## Effect of raised salinity on compatible solutes in Nitzschia lecointei grown at 4 °C

Cultures of the Antarctic sea-ice diatom Nitzschia lecointei were grown at 4 °C in seawater of salinity 41 or 32. Intracellular betaines, DMSP and free amino acids were quantified by targeted HILIC LC-MS in positive ion mode. Cells exposed to saltier water typically accumulate compatible solutes to keep their volume and turgor.

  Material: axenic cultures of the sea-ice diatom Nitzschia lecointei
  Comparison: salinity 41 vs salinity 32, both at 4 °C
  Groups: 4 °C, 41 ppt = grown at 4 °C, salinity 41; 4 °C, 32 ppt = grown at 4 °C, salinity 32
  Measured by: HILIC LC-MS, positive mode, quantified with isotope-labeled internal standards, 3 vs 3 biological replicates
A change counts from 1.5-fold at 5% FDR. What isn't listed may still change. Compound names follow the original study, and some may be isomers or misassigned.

Of 32 compounds compared, 7 were higher and none lower in “4 °C, 41 ppt” than in “4 °C, 32 ppt”.

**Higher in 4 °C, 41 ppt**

| molecule | fold change | replicates agreeing | q |
| --- | --- | --- | --- |
| trans-4-Hydroxyproline | 2.6× | 3/3 | 0.002 |
| Proline | 2.5× | 3/3 | 0.003 |
| Stachydrine | 1.9× | 2/2 | 0.02 |
| Histidine | 1.7× | 3/3 | 0.01 |
| Betaine | 1.6× | 3/3 | 0.02 |
| Tyrosine | 1.6× | 3/3 | 0.01 |
| Asparagine | 1.5× | 3/3 | 0.02 |

All of the changes are increases. They include proline, hydroxyproline and the betaines stachydrine and glycine betaine, which are typical osmolytes.